**ZMO0219 – Helicase domain protein, Zymomonas mobilis**

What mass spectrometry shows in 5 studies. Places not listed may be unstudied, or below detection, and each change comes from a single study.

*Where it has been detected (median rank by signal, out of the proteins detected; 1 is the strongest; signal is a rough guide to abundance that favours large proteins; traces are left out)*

cultured cells — #900 of 1500 (5 studies, 830 to 1100)

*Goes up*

aerobic vs anaerobic growth, rich medium, stationary phase — Zymomonas mobilis ZM4 cells grown in rich medium with glucose — 1.5x (n=3)

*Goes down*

6 h vs first sample during ammonium-limited shift to N2 fixation — anaerobic minimal-medium cultures of Zymomonas mobilis ZM4 grown on glucose — 1.9x (n=3)
0.15 M isobutanol vs untreated minimal medium — Zymomonas mobilis ZM4 cultures grown anaerobically — 1.7x (n=4)